== Equus caballus DAP3 (28S ribosomal protein S29, mitochondrial-like protein) ==

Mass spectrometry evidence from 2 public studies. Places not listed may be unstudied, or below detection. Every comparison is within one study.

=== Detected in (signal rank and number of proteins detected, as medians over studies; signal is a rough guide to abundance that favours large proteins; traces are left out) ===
• right ventricle [no. 1200 of 4600 (1 study)]
• left atrium [no. 1400 of 3800 (2 studies, 1100 to 1700)]
• left ventricle [no. 1500 of 3600 (2 studies, 1100 to 1800)]
• right atrium [no. 1600 of 3900 (2 studies, 1400 to 1800)]